# Chlorocebus sabaeus A0A0D9RDK2 (Protein kinase domain-containing protein)

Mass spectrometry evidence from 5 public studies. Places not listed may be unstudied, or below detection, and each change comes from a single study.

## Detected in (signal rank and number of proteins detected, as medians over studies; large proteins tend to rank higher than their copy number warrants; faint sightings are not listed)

  COS-7 cells	#360 of 7900 (1 study)
  Vero E6 cells	#760 of 5100 (2 studies, 690 to 830)
  Vero E6 cells (Chlorocebus sabaeus with Severe acute respiratory syndrome coronavirus 2)	#790 of 4300 (4 studies, 450 to 900)